**csh3 (Protein csh3), Schizosaccharomyces pombe**

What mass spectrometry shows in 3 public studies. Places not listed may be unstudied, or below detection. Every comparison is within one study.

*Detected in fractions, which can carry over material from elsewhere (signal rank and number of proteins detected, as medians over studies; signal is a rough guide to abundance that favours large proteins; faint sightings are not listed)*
• cultured cells, culture medium — no. 580 of 2800 (1 study)

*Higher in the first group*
• fission yeast p41-nmt1:slp1 cells grown in EMM | thiamine (3 h, slp1 repression) vs no thiamine (3 h) | 2.1x (n=4)
• fission yeast p41-nmt1:slp1 cells grown in EMM | thiamine (4 h, slp1 repression) vs 0 h | 2.1x (n=4)
• fission yeast p41-nmt1:slp1 cells grown in EMM | thiamine (5 h, slp1 repression) vs 0 h | 2.5x (n=4)
• fission yeast p41-nmt1:slp1 cells grown in EMM | thiamine (6 h, slp1 repression) vs 0 h | 1.9x (n=4)
• Schizosaccharomyces pombe whole-cell lysates | phosphate-free medium for 4 h vs before starvation | 1.3x
• Schizosaccharomyces pombe whole-cell lysates | phosphate-free medium for 8 h vs before starvation | 1.4x
• Schizosaccharomyces pombe whole-cell lysates | phosphate-free medium for 12 h vs before starvation | 1.5x
• Schizosaccharomyces pombe whole-cell lysates | phosphate-free medium for 24 h vs before starvation | 1.5x